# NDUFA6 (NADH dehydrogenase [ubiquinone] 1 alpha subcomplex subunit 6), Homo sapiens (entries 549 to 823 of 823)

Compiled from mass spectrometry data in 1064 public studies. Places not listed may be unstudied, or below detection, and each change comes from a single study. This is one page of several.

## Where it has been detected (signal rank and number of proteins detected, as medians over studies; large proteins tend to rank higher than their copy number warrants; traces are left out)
  A673 cells — no. 3200 of 5900 (2 studies, 2600 to 3800)
  midbrain organoids — no. 3300 of 6300 (1 study)
  Ewing sarcoma xenograft tumors (Homo sapiens with Mus musculus) — no. 3100 of 5600 (1 study)
  HEL cells — no. 3100 of 5500 (1 study)
  monocyte-derived mature dendritic cells (Homo sapiens with Human alphaherpesvirus 2) — no. 2600 of 3900 (1 study)
  iPSC-derived astrocytes — no. 3400 of 6800 (4 studies, 1800 to 4300)
  LNCaP AI cells — no. 3400 of 6700 (1 study)
  fibroblasts (Homo sapiens with human cytomegalovirus) — no. 3400 of 6600 (1 study)
  blood neutrophils — no. 2700 of 4100 (6 studies, 1500 to 3300)
  143B cells — no. 2800 of 4500 (1 study)
  AsPC-1 cells — no. 3100 of 5300 (2 studies, 2800 to 3400)
  K029A cells — no. 3400 of 6600 (1 study)
  iPSC-derived myoblasts — no. 3200 of 5700 (1 study)
  Hs 578T cells — no. 3200 of 5800 (1 study)
  mammary xenograft tumor (Homo sapiens with Mus musculus) — no. 3900 of 8100 (1 study)
  monocyte-derived mature dendritic cells — no. 2700 of 3800 (1 study)
  gingival fibroblasts (Homo sapiens with Human alphaherpesvirus 1) — no. 3100 of 5200 (1 study)
  urothelial cells — no. 3700 of 7500 (1 study)
  dental pulp stem cells — no. 2900 of 4400 (1 study)
  LPS141 cells — no. 3500 of 6600 (1 study)
  DU145 cells — no. 3400 of 6200 (2 studies, 2500 to 4300)
  cholangiocytes — no. 3800 of 7500 (1 study)
  UT-7 cells — no. 3400 of 5900 (1 study)
  EGI-1 cells — no. 3300 of 5800 (1 study)
  GP2d cells — no. 3500 of 6200 (1 study)
  hESC-derived organoids — no. 3700 of 7200 (1 study)
  urothelial cells (Homo sapiens with BK polyomavirus) — no. 3800 of 7500 (1 study)
  Panc-1 cells — no. 3800 of 7200 (4 studies, 2400 to 5500)
  HEK293A cells — no. 3000 of 4400 (1 study)
  RS4;11 cells — no. 3400 of 5800 (1 study)
  MDA-MB-468 cells — no. 3500 of 6200 (4 studies, 2700 to 4700)
  HUVEC-CS cells — no. 3500 of 5900 (1 study)
  RCC4 cells — no. 3600 of 6300 (1 study)
  EA.hy926 cells — no. 4000 of 7900 (2 studies, 2900 to 5200)
  D283 Med cells — no. 4500 of 9600 (1 study)
  iPSC-derived midbrain progenitor cells — no. 3800 of 6700 (1 study)
  testis — no. 3500 of 5700 (1 study)
  N/TERT keratinocytes — no. 3300 of 4700 (1 study)
  HaCaT cells (Homo sapiens with Human alphaherpesvirus 1) — no. 3600 of 5800 (1 study)
  embryoid bodies — no. 4100 of 7200 (1 study)
  THP-1 macrophages (Homo sapiens with Vaccinia virus) — no. 4100 of 7200 (1 study)
  MEL202 R625G-DEG cells — no. 4300 of 7900 (1 study)
  1BR3-hTERT cells — no. 4100 of 7400 (1 study)
  MCF7 and T47D cells — no. 4200 of 7400 (1 study)
  LX-2 cells — no. 4200 of 7300 (2 studies, 3400 to 4900)
  BJ-5ta cells — no. 3900 of 6400 (1 study)
  Hep3B2.1-7 cells — no. 4000 of 6600 (1 study)
  HFFF2 cells — no. 4000 of 6700 (1 study)
  HCCLM3 cells — no. 3800 of 5800 (1 study)
  HFFF-TERT fibroblasts — no. 4100 of 6900 (2 studies, 3800 to 4500)
  renal proximal tubular epithelial cells — no. 4300 of 7500 (1 study)
  HFFF-TERT fibroblasts (Homo sapiens with Vaccinia virus) — no. 4200 of 6900 (2 studies, 3900 to 4500)
  renal proximal tubular epithelial cells (Homo sapiens with BK polyomavirus) — no. 4400 of 7500 (1 study)
  KBM-7 cells — no. 4400 of 7500 (1 study)
  HPAC cells — no. 4000 of 6100 (1 study)
  HFFF2 cells (Homo sapiens with Human betaherpesvirus 5) — no. 4200 of 6800 (1 study)
  NCI-H1568 cells — no. 4400 of 7200 (1 study)
  lentoid bodies — no. 4900 of 8700 (1 study)
  NALM-6 cells — no. 4800 of 8100 (1 study)
  choroid plexus organoids — no. 4300 of 6300 (1 study)
  1321N1 cells — no. 5700 of 11000 (1 study)
  metastatic pancreatic ductal adenocarcinoma tumor — no. 4700 of 7000 (1 study)
  articular chondrocytes — no. 4800 of 7200 (1 study)
  organotypic epidermis — no. 4700 of 6700 (1 study)
  NCI-H929 cells — no. 5300 of 8500 (1 study)
  iPSC-derived retinal pigment epithelium — no. 5100 of 7600 (1 study)
  OCI-Ly1 cells — no. 5200 of 7900 (1 study)
  JJN-3 cells — no. 5800 of 8400 (1 study)

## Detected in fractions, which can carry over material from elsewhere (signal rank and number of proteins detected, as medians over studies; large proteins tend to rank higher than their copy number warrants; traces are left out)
  U2OS cells, mitochondria-enriched membranes — no. 110 of 3900 (1 study)
  HCT116 cells, mitochondria — no. 180 of 2700 (1 study)
  U2OS cells, mitochondrial membranes — no. 250 of 3600 (1 study)
  induced pluripotent stem cells, mitochondria-enriched membranes — no. 240 of 3300 (1 study)
  HEK293T cells, mitochondria — no. 240 of 2800 (3 studies, 190 to 440)
  substantia nigra, synaptosomes — no. 180 of 1100 (1 study)
  angular gyrus, sarkosyl-insoluble fraction — no. 530 of 7500 (1 study)
  K562 cells, mitochondria insoluble fraction — no. 320 of 2700 (1 study)
  myeloma plasma cells, cell surface — no. 300 of 2000 (1 study)
  retina, RIPA buffer extract — no. 450 of 4600 (1 study)
  skeletal muscle, mitochondria-enriched fraction — no. 230 of 1100 (1 study)
  fibroblasts, mitochondria-enriched membranes — no. 380 of 3100 (1 study)
  MOLM-13 cells, mitochondria — no. 340 of 2100 (1 study)
  NCI-H358 tumoroids, extracellular matrix extract — no. 390 of 2500 (1 study)
  umbilical vein endothelial cells, mitochondria — no. 420 of 2900 (1 study)
  HAP1 cells, mitochondria — no. 430 of 2700 (1 study)
  neuroblastoma xenograft, plasma membrane — no. 580 of 4300 (1 study)
  K562 cells, mitochondria — no. 530 of 3100 (1 study)
  SK-N-AS cells, plasma membrane — no. 630 of 4400 (1 study)
  SH-SY5Y cells, cell surface — no. 460 of 2300 (1 study)
  dermal fibroblasts, extracellular matrix — no. 360 of 1400 (1 study)
  SK-N-BE(2)-C cells, plasma membrane — no. 760 of 4900 (1 study)
  A549 cells, nucleus — no. 450 of 1500 (1 study)
  glomerulus, cellular fraction — no. 550 of 2300 (1 study)
  kidney tubulointerstitium, cellular fraction — no. 520 of 2000 (1 study)
  brain white matter, myelin — no. 780 of 4600 (1 study)
  substantia nigra, neuromelanin granules — no. 500 of 1800 (1 study)
  NLF cells, plasma membrane — no. 800 of 4300 (1 study)
  K562 cells, mitochondria soluble fraction — no. 590 of 2200 (1 study)
  BLaER1 cells, chromatin — no. 910 of 4800 (1 study)
  AMO-1 cells, cell surface — no. 720 of 3000 (2 studies, 720 to 730)
  HEK293F cells, microsomes — no. 780 of 3500 (1 study)
  L363 cells, cell surface — no. 750 of 3000 (1 study)
  cerebral cortex, microvessels — no. 1100 of 6100 (1 study)
  IMR-5 cells, plasma membrane — no. 950 of 4500 (1 study)
  liver, low-speed pellet — no. 860 of 3600 (1 study)
  RPMI 8226 cells, cell surface — no. 870 of 3400 (1 study)
  HEK293 cells, mitochondria — no. 1100 of 5200 (4 studies, 400 to 1500)
  retina, lysis buffer extract — no. 1000 of 4400 (1 study)
  glioblastoma cells, mitochondria-associated membranes — no. 1400 of 7500 (1 study)
  16HBE14o- cells, microvesicles — no. 1000 of 3800 (1 study)
  retinal pigment epithelium, mitochondria-enriched fraction — no. 1100 of 4100 (1 study)
  IMR-90 cells, insoluble fraction — no. 1400 of 7300 (1 study)
  spinal cord, synaptoneurosomes — no. 1300 of 5500 (1 study)
  IMR-90 cells, soluble fraction — no. 1600 of 7100 (1 study)
  metastatic melanoma tissue, extracellular vesicles — no. 1800 of 6000 (1 study)
  engineered vascular tissue, soluble extract — no. 2100 of 8100 (1 study)

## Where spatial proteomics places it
  mitochondrion — U2OS cells, NCI-H1568 cells, NCI-H1975 cells, NCI-H2009 cells, NCI-H727 cells, Flp-In 293 cells, MRC-5 cells, fibroblasts, HFFF2 cells, liver, HEK293 cells, SGBS adipocytes, iNeurons, iPSC-CMs, A549 cells

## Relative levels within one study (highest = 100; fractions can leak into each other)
  hCMEC/D3 cells plasma membrane 100, hCMEC/D3 cells crude membranes 90, HBMEC/ciB cells crude membranes 51, HBMEC/ciB cells plasma membrane 34
  hepatocytes 100, Kupffer cells 26, liver sinusoidal endothelial cells 13, hepatic stellate cells 10
  BV-173 cells cell surface 100, EBV B lymphoblastoid cells cell surface 84, SUP-B15 cells cell surface 76, RS4;11 cells cell surface 70, down to REH cells cell surface 37
  THP-1 cells 100, OCI-AML5 cells 97, HL-60 cells 97, SD-1 cells 95, down to U-937 cells 15
  TT cells 100, SU.86.86 cells 89, KYSE-270 cells 73, COR-L24 cells 28
  adipocytes 100, stromal vascular fraction 51, white adipose tissue 42
  HepG2 cells 100, SNU-387 cells 64, HuH-1 cells 53, HuH-6 cells 47, down to HLE cells 26
  AsPC-1 cells 100, HPAC cells 59, Panc 10.05 cells 32, MIA PaCa-2 cells 26, down to PANC-1 cells 1
  HepG2 cells 100, SNU-387 cells 63, HuH-1 cells 53, Huh-6 cells 47, down to HLE cells 26
  astrocytes membranes 100, GIN31 cells membranes 63, GIN28 cells membranes 59, GIN8 cells membranes 48
  MCF10A cells 100, BT-549 cells 32, MDA-MB-231 cells 3
  fractions of HEK293T cells: whole 100, REEP5-positive ER membrane vesicles 61, microsomes 37
  fractions of HEK293T cells: whole 100, SEC61b-positive ER membrane vesicles 59, microsomes 58
  fractions of MDA-MB-231 cells: motile vesicles 100, blebbisomes 65, large extracellular vesicles 17, small extracellular vesicles 3

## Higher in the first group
  human 22Rv1 prostate cancer cells | PeS-9 (4 µM, 4 h) vs DMSO vehicle | 1.5× (n=3)
  human 22Rv1 prostate cancer cells vs human RWPE-1 benign prostate epithelial cells | 22Rv1 prostate cancer cells vs benign RWPE-1 cells, both in MEM | 2.2× (n=3)
  human ASC/TERT1 adipose-derived mesenchymal stem cells carrying an empty vector | osteogenic induction for 14 days vs growth medium (day 0), mock control cells | 2× (n=3)
  human ASC/TERT1 adipose-derived mesenchymal stem cells carrying a control shRNA vector | osteogenic induction for 14 days vs growth medium (day 0), control shRNA cells | 1.6× (n=3)
  human bone marrow-derived mesenchymal stromal cells expanded in culture | adipogenic differentiation (14 days) vs undifferentiated | 2.4× (n=5)
  human neocortex-derived neuroepithelial stem cell cultures | 120 days of differentiation vs undifferentiated stem cells | 1.6× (n=2)
  adipocytes differentiated in culture from stromal vascular fraction cells of human subcutaneous adipose tissue | rosiglitazone vs solvent control | 3.6× (n=7)
  human HEK293 Flp-In T-REx cells | ATP5MG-tFT vs ILE-Deg-tFT expression | 1.7× (n=4)
  human HEK293 cells | AOX expression in COX6B1 knockout vs COX6B1 knockout | 2.1× (n=3)
  mitoplasts from human HEK293 cells | ATPAF1, ATPAF2 and FMC1 triple knockout vs wild type | 1.7× (n=2)
  human HFF-1 foreskin fibroblasts | HCMV infection (72 h) vs mock, in wild-type cells | 1.6× (n=4)
  human HL-60 acute myeloid leukemia cells | venetoclax-azacitidine resistant subline vs parental | 1.6× (n=4)
  H9 human embryonic stem cells differentiating into induced neurons by NGN2 induction | day 1 vs day 0 of neuronal differentiation | 1.5× (n=2)
  H9 human embryonic stem cells differentiating into induced neurons by NGN2 induction | day 2 vs day 0 of neuronal differentiation | 1.5× (n=2)
  H9 human embryonic stem cells differentiating into induced neurons by NGN2 induction | day 4 vs day 0 of neuronal differentiation | 1.4× (n=2)
  H9 human embryonic stem cells differentiating into induced neurons by NGN2 induction | day 6 vs day 0 of neuronal differentiation | 1.6× (n=2); this study has 4 more such comparisons
  human iPSC-derived cells carrying doxycycline-inducible NGN2, cultured feeder-free | day 7 of neuronal induction vs undifferentiated iPSCs | 1.8× (n=3)
  human iPSC-derived cells carrying doxycycline-inducible NGN2, cultured feeder-free | day 14 of neuronal induction vs undifferentiated iPSCs | 2× (n=3)
  human iPSC-derived cardiomyocytes | day 60 vs day 5 of maturation, wild type | 2.8× (n=3)
  human iPSC-derived cardiomyocytes | day 60 vs day 5 of maturation, cTnC D65A mutant | 3.4× (n=3)
  human KOLF2.1J iPSCs differentiated into neurons in culture | day 10 of neuronal differentiation vs undifferentiated iPSCs | 1.6× (n=5)
  human NGN3-inducible iPSC-derived neurons (NGN3m line) differentiated in culture | day 1 vs day 0 of doxycycline-induced NGN3 differentiation | 1.6× (n=3)
  human NGN3-inducible iPSC-derived neurons (NGN3m line) differentiated in culture | day 5 vs day 0 of doxycycline-induced NGN3 differentiation | 2.5× (n=3)
  human NGN3-inducible iPSC-derived neurons (NGN3m line) differentiated in culture | day 5 vs day 3 of doxycycline-induced NGN3 differentiation | 1.6× (n=3)
  human Ff-I01 iPSCs differentiated into hepatocyte-like cells in 2D culture | day 13 of differentiation vs day 0 iPSCs | 1.5× (n=3)
  human Ff-I01 iPSCs differentiated into hepatocyte-like cells in 2D culture | day 17 of differentiation vs day 0 iPSCs | 2.2× (n=2)
  human Ff-I01 iPSCs differentiated into hepatocyte-like cells in 2D culture | day 21 of differentiation vs day 0 iPSCs | 1.4× (n=3)
  human jejunal enteroids derived from adult stem cells | basal-out suspension culture vs Matrigel culture, both in differentiation medium for 6 days | 2× (n=4)
  human jejunal enteroids derived from adult stem cells | apical-out suspension culture vs Matrigel culture, both in differentiation medium for 6 days | 2.9× (n=4)
  human K562 cells with SNORD98 gene inactivated | PMA vs untreated, in SNORD98-inactivated cells | 1.5× (n=4)
  immortalized human KM155C25 skeletal muscle satellite cells | differentiation day 2 (48 h) vs proliferating myoblasts (day -1) | 1.3× (n=3)
  immortalized human KM155C25 skeletal muscle satellite cells | differentiation day 3 (72 h) vs proliferating myoblasts (day -1) | 1.5× (n=3)
  immortalized human KM155C25 skeletal muscle satellite cells | differentiation day 4 (96 h) vs proliferating myoblasts (day -1) | 1.7× (n=3)
  liver biopsies from adults | NASH vs healthy liver | quantified only in NASH (n=4)
  human LNCaP prostate cancer cells vs human RWPE-1 benign prostate epithelial cells | LNCaP prostate cancer cells vs benign RWPE-1 cells, both in MEM | 2.5× (n=3)
  human MDA-MB-231 breast cancer cells | palbociclib (7 days) vs DMSO, in serum-containing medium | 1.3× (n=2)
  WHO grade I meningioma tumour tissue from patients | formalin-fixed paraffin-embedded vs fresh frozen preservation | 2.7× (n=8)
  human monocyte-derived M0 macrophages differentiated in culture with M-CSF | extracellular ORF8 (48 h) vs mock | 1.7× (n=3)
  human PANC-1 pancreatic cancer cells | RMC-7977 (168 h) vs DMSO | 2.4× (n=3)
  human pancreatic ductal adenocarcinoma cells | sotorasib (3 days) vs DMSO | 1.5× (n=3)
  pancreatic cells differentiated in vitro from human embryonic stem cell line HUES8 | day 59 duct-like organoids vs day 13 pancreatic progenitors | 1.7× (n=3)
  human SH-SY5Y neuroblastoma cells | FT671 vs DMSO, undifferentiated | 1.6× (n=3)
  human SH-SY5Y neuroblastoma cells | retinoic acid in 10% FBS for 6 days vs undifferentiated | 1.9× (n=3)
  vastus lateralis skeletal muscle of adult men | long-term endurance training vs untrained, in men | 1.4× (n=9)
  vastus lateralis skeletal muscle of adult women | long-term endurance training vs untrained, in women | 1.5× (n=8)
  human SK-MEL-2 melanoma cells | CDS2 knockout vs control sgRNA | 1.8× (n=4)
  intact dorsal forebrain-enriched telencephalic organoids grown from human H9 embryonic stem cells | day 60 vs day 40 | 1.3× (n=3)
  PMA-differentiated human THP-1 macrophages vs human THP-1 cells | PMA-differentiated M0 macrophages vs undifferentiated THP-1 monocytes | 1.6× (n=3)

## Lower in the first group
  human A375 melanoma cells | riboflavin-deficient vs 1 µM riboflavin medium, 96 h | 2.8× (n=5)
  human A375 melanoma cells | riboflavin-deficient vs 1 µM riboflavin medium, 144 h | 5.5× (n=5)
  extracellular vesicles isolated from human amniotic fluid | term vs second trimester gestation | 1.7× (n=6)
  ascending colon biopsies from pediatric patients | Crohn's disease affected area vs control | 2.4× (n=32)
  human BE(2)-C MYCN-amplified neuroblastoma cells | MitoQ vs untreated | 3.6× (n=3)
  brain organoids derived from human induced pluripotent stem cells | prototypic OROV BeAn infection vs mock | 1.9× (n=3)
  brain organoids derived from human induced pluripotent stem cells | novel reassortant OROV infection vs mock | 1.9× (n=3)
  human BT-549 breast cancer cells vs human MCF-10A breast epithelial cells | BT-549 triple-negative breast cancer cells vs non-tumorigenic MCF-10A cells | 3.1× (n=9)
  human Calu-3 cells | SARS-CoV-2 infection (24 h) vs mock | 1.7× (n=3)
  engineered cardiac microtissues from human embryonic stem cell-derived cardiomyocytes and fibroblasts | hESC-macrophage engraftment vs no macrophages, day 14 | 1.7× (n=9)
  human cerebral organoids derived from stem cells | day 120 vs day 0 of differentiation | 1.9× (n=4)
  formalin-fixed paraffin-embedded tissue from colorectal cancer patients | primary colorectal cancer tumour vs normal colon tissue | 1.8× (n=16)
  colon tissue from colorectal cancer patients | colorectal cancer tumor vs adjacent normal tissue | 2× (n=45)
  colorectal adenocarcinoma tissue of colorectal cancer patients vs colonic mucosa of colorectal cancer patients | colorectal adenocarcinoma vs matched benign colonic mucosa | 1.7× (n=15)
  human DU145 prostate cancer cells | GC7 vs untreated | 1.9× (n=3)
  patient-derived GNS166 glioma stem cells cultured as adherent neural stem cell cultures | 5 µM FRB56 vs untreated | 1.6× (n=4)
  human HAP1 cells | USP18 knockout vs wild type, both treated with IFN | 1.6× (n=3)
  left ventricular heart tissue of humans | Barth syndrome vs non-failing donors | 3× (n=13)
  human HEK293 cells | MRPS31 knockout vs wild type | 5.7× (n=4)
  mitochondria isolated from human HEK293 cells | GTPBP8 knockout vs wild type | 1.6× (n=3)
  human HEK293 cells | COX6B1 knockout vs wild type | 3.4× (n=3)
  human HEK293 cells | ATP5F1B knockout vs wild type | 3.6× (n=3)
  human HEK293 cells | SDHA knockout vs control | 1.7× (n=3)
  human HEK293T cells | DMAC1 knockout vs wild type | 2× (n=3)
  human HEK293T cells | NDUFA8 knockout vs wild type | 1.7× (n=3)
  human HEK293T cells | NDUFAF4 knockout vs wild type | 1.5× (n=3)
  human HEK293T cells | NDUFB3 knockout vs wild type | 1.5× (n=3); this study has 2 more such comparisons
  human induced pluripotent stem cells undergoing hepatogenic differentiation | day 12 of hepatogenic differentiation vs day 0 undifferentiated | 1.6× (n=4)
  hepatic progenitor cells (day 9 of differentiation) derived from human embryonic stem cells | HNF4A DNA-binding domain deletion vs wild type, at day 9 | 2.4× (n=4)
  immature hepatocytes (day 16 of differentiation) derived from human embryonic stem cells | HNF4A DNA-binding domain deletion vs wild type, at day 16 | 1.7× (n=4)
  human HT-1080 fibrosarcoma cells | elesclomol with CuCl2 vs vehicle (DMSO) | 1.6× (n=3)
  human HT-29 colorectal adenocarcinoma cells | 25 µM mitragynine (24 h) vs DMSO vehicle | 2.1× (n=5)
  human HT-29 colorectal adenocarcinoma cells | 50 µM mitragynine (24 h) vs DMSO vehicle | 1.7× (n=5)
  human Huh7.5 hepatoma cells transduced with lentivirus | Zika virus infection vs mock, in empty-vector control cells | 2.2× (n=4)
  human Huh7.5 hepatoma cells transduced with lentivirus | dengue virus 2 infection vs mock, in empty-vector control cells | 1.6× (n=5)
  decellularized extracellular matrix deposited by iPSC-derived cardiac fibroblasts | pro-fibrotic conditions (no bFGF, higher seeding density) vs control (bFGF) | 2.1× (n=3)
  human Ff-I01 iPSCs differentiated into hepatocyte-like cells in 2D culture | day 4 of differentiation vs day 0 iPSCs | 1.4× (n=2)
  human K029A melanoma cells | chronic BRAF-inhibitor resistant vs parental, both DMSO-treated | 1.8× (n=3)
  NP-40-soluble proteins of human K562 cells | heat shock (0 h recovery) vs mock shock | 1.3× (n=3)
  liver tissue from patients with hepatocellular carcinoma | hepatocellular carcinoma tumor vs adjacent non-tumor tissue | 2.5× (n=124)
  liver tissue of hepatocellular carcinoma patients | hepatocellular carcinoma tumor vs matched adjacent non-tumor tissue | 1.7× (n=8)
  RIPA-soluble protein fraction of human liver tissue | severe alcohol-related hepatitis vs healthy liver | 2× (n=11)
  human LNCaP prostate cancer cells grown as 3D organoids in matrix | apalutamide-resistant vs parental | 1.6× (n=4)
  membrane proteins from human lung adenocarcinoma cell lines | CL1-5 cell line vs CL1-0 cell line | 1.6× (n=3)
  human MDA-MB-231 breast cancer cells | Melbourne Medium vs conventional DMEM, both in 2D culture | 2× (n=4)
  human MDA-MB-231 triple-negative breast cancer cells | TR-57 (150 nM, 48 h) vs DMSO vehicle | 5.3× (n=11)
  human MDA-MB-231 breast cancer cells vs human MCF-10A breast epithelial cells | MDA-MB-231 triple-negative breast cancer cells vs non-tumorigenic MCF-10A cells | 22× (n=9)
  human high-grade serous ovarian cancer cells | BCL2 inhibitor (72 h) vs DMSO | 1.5× (n=3)
  formalin-fixed paraffin-embedded pancreas tissue from people | acinar cell carcinoma vs normal | 2.2× (n=9)
  formalin-fixed paraffin-embedded pancreas tissue from people | pancreatic ductal adenocarcinoma vs normal | 1.5× (n=9)
  human pancreatic ductal adenocarcinoma cells | JWJ-01-306 (5 days) vs DMSO | 1.9× (n=3)
  orthotopic tumours from human VCaP prostate cancer cells grown in the prostate of male nude mice | castration-resistant VCaP-CR vs hormone-naive VCaP tumours | 2.6× (n=3)
  human RD-ES Ewing sarcoma cells with doxycycline-inducible EWSR1-FLI1 shRNA | doxycycline-induced EWSR1-FLI1 knockdown vs untreated | 1.5× (n=3)
  human ReNcell neural stem cells differentiated into neurons | day 18 vs day 0 of neuronal induction, 2D culture | 1.3× (n=2)
  human induced pluripotent stem cell-derived retinal pigment epithelium monolayers | 48 h after enzymatic dissociation vs undissociated monolayer | 1.4× (n=3)
  in vitro differentiated human SGBS adipocytes | 10 µM TBBPA vs DMSO (8 days) | 1.8× (n=4)
  human SKBR3 cells | 10-fold excess cysteine vs complete medium (24 h) | quantified only in complete (n=3)
  full-thickness skin biopsies from leg wounds of healthy older adults | 2 days after wounding vs 1 day after wounding | 1.5× (n=14)
  full-thickness skin biopsies from leg wounds of healthy older adults | 7 days after wounding vs 1 day after wounding | 1.5× (n=14)
  sonicate fluid from arthroplasty components removed at revision surgery from people | periprosthetic joint infection vs non-infectious arthroplasty failure | 2.4× (n=24)
  human SUM159 breast cancer cells | MZ1-resistant vs parental | 1.5× (n=4)
  formalin-fixed paraffin-embedded testis biopsies from men with azoospermia | Sertoli cell only syndrome vs obstructive azoospermia with normal spermatogenesis | 1.6× (n=9)
  human THP-1 cells | Semliki Forest virus infection vs mock | 1.8× (n=4)
  tissue-engineered human veins | reconditioning with whole blood vs decellularized | 1.8× (n=15)

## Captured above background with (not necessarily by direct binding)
  anti-FLAG pull-downs from human BT-12 atypical teratoid rhabdoid tumor cells | 3xFLAG-AMBRA1 pull-down vs 3xFLAG alone, both with pevonedistat | 2.3× (n=5)
  anti-FLAG pull-downs from human cultured cells | COX4-Flag pull-down vs COA7 knockout control | 5× (n=3)
  anti-FLAG pull-downs from human cultured cells | TMEM126A-Flag pull-down vs wild-type control, digitonin | quantified only in TMEM126A-Flag Dig (n=3)
  tagged-bait pull-downs from human Flp-In T-REx 293 cells | ADAR1 p150 EAA mutant bait vs GFP control bait, no interferon | quantified only in p150 EAA untreated (n=3)
  immunoprecipitates from human HCT116 colon carcinoma cells | anti-p62 immunoprecipitation vs IgG control, tetrasomy 5 cells with bafilomycin A1 | quantified only in 5/4 p62 BafA1 (n=4)
  APEX proximity-labelling streptavidin pull-downs from human HEK293 cells expressing mu-opioid receptor | EYA4-APEX vs cytosolic APEX | 6.3× (n=3)
  anti-FLAG pull-downs from human HEK293 cells | FLAG-SFXN4 pull-down vs control pull-down | 3.7× (n=3)
  anti-FLAG pull-downs from human HEK293 cells | COX4-FLAG pull-down vs untagged control | quantified only in COX4-FLAG WT (n=3)
  streptavidin pull-downs of biotin-labelled proteins from human HEK293 cells expressing mitochondrial matrix-targeted APEX2 | MTS-APEX2 labelling pull-down vs negative control | quantified only in MTS-APEX2 (n=3)
  acyl-biotin exchange streptavidin pull-downs from human HEK293 cells | hydroxylamine-treated (S-palmitoylated protein enrichment) vs no hydroxylamine control | quantified only in hydroxylamine (n=4)
  anti-FLAG pull-downs from human HEK293T cells | NDUFAB1-FLAG pull-down vs wild-type control pull-down | 20× (n=3)
  Strep-Tactin pull-downs from human HEK293T whole cell extract | Strep-tagged ubiquitin pull-down vs empty beads | quantified only in Ub wild type (n=3)
  GFP-Trap pull-downs from lentivirally transduced human HUVECs | mEGFP-SEC22B pull-down vs mEGFP alone pull-down | 7.6× (n=3)
  streptavidin pull-downs with biotinylated monobodies from human K562 cell lysate | D-DAM21 pull-down vs L-DAM21 pull-down | quantified only in D-DAM21 (n=3)

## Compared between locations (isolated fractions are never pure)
  Homo sapiens | primary adipocytes vs stromal vascular fraction | 1.9× higher (n=7)
  extracellular vesicles isolated by density gradient from postmortem brain tissue of individuals with Alzheimer's disease | density fraction 7 (mitochondria-enriched EVs) vs fraction 4 (endo-lysosomal-enriched EVs) | 15× higher (n=8)
  extracellular vesicles isolated by density gradient from postmortem brain tissue of individuals with Alzheimer's disease | density fraction 8 vs fraction 1 | 44× higher (n=5)
  Homo sapiens CD4+ T cells | membrane/organelle fraction vs cytosol, resting cells | 4.7× higher (n=3)
  Homo sapiens plasma membrane | HBMEC/ciB vs hCMEC/D3 plasma membrane | 2.9× lower (n=3)
  Homo sapiens HEK293F cells | nuclear fraction vs cytoplasmic fraction | 1.7× higher (n=4)
  human HEK293T cells expressing cleavable epitope-tagged REEP5 | microsomes vs cell lysate | 2.7× lower (n=3)
  human HEK293T cells expressing cleavable epitope-tagged SEC61b | microsomes vs cell lysate | 1.8× lower (n=3)
  Homo sapiens | hepatic stellate cells vs hepatocytes | 7.7× lower (n=3)
  Homo sapiens | HepG2 cells vs PH5CH hepatocytes | 2.2× higher (n=3)
  Homo sapiens | HLE cells vs PH5CH hepatocytes | 1.6× lower (n=3)
  Homo sapiens | liver sinusoidal endothelial cells vs hepatocytes | 6.7× lower (n=3)
  extracellular vesicles from human MDA-MB-231 breast cancer cells | MoVes vs small EVs | 35× higher (n=3)
  human neural stem cells | nucleus vs whole cell input | 1.9× lower (n=4)
  human neural stem cells | nucleus vs cytosol | 1.7× lower (n=4)
  Homo sapiens | hSYN1::dTomato+ neurons vs SOX2::EGFP+ progenitors at day 40 | 1.3× higher (n=3)
  Homo sapiens skeletal muscle | type II vs type I fibers, before training | 1.5× lower (n=12)
  laser-microdissected formalin-fixed post-mortem human brain tissue | white matter vs cortex in control brain | 2.2× lower (n=3)

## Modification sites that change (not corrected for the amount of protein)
  K29 acetylation (P56556): human JJN3 multiple myeloma cells | KANSL2 knockout vs wild type | 1.7× lower (n=4)